**pkp1b, Plakophilin 1b in Danio rerio**

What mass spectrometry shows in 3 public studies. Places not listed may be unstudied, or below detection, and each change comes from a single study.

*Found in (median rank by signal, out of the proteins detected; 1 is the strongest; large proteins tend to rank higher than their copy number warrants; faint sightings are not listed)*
* larval trunk; rank 3700 of 6800 (1 study)
* embryo; rank 4000 of 7700 (1 study)
* sperm; rank 3300 of 4700 (1 study)